rpb3 – DNA-directed RNA polymerase II subunit RPB3, Schizosaccharomyces pombe [P37382]

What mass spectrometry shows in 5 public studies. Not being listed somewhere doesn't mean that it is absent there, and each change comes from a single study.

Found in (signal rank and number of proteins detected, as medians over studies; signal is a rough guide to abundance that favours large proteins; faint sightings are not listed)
* cultured cells  #1400 of 2400 (3 studies, 1200 to 1800)

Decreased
* phosphate-free medium for 24 h vs before starvation, in Schizosaccharomyces pombe whole-cell lysates: 1.5-fold

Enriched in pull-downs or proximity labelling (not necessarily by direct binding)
* GFP-CENP-A (Cnp1) pull-down vs untagged control, in anti-GFP pull-downs of MNase-solubilized chromatin from fission yeast cells: 5.5-fold (n=4)
* Ino80-3HA pull-down vs untagged control, in anti-HA pull-downs from fission yeast cells: quantified only in Ino80-HA bait (n=3)